**Uncharacterized protein (TCDM_06051) in Trypanosoma cruzi**

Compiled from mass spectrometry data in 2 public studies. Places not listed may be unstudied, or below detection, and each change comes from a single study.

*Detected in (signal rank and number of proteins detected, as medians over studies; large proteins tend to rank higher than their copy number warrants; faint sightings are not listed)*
cultured cells: #1700 of 3500 (2 studies, 1700 to 1800)
cultured cells (Trypanosoma cruzi with Rattus norvegicus): #1700 of 3100 (1 study)

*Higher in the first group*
metacyclic trypomastigotes vs epimastigotes, in Trypanosoma cruzi Sylvio X10 metacyclic trypomastigotes purified from culture vs Trypanosoma cruzi Sylvio X10 epimastigotes from axenic culture: 2.2× (n=4)
amastigotes vs epimastigotes, in Trypanosoma cruzi Sylvio X10 amastigotes purified from infected H9-C2 cardiomyocyte cultures vs Trypanosoma cruzi Sylvio X10 epimastigotes from axenic culture: 2.3× (n=4)
cell-derived trypomastigotes vs epimastigotes, in Trypanosoma cruzi Sylvio X10 cell culture-derived trypomastigotes from infected H9-C2 cardiomyocyte cultures vs Trypanosoma cruzi Sylvio X10 epimastigotes from axenic culture: 4.2× (n=4)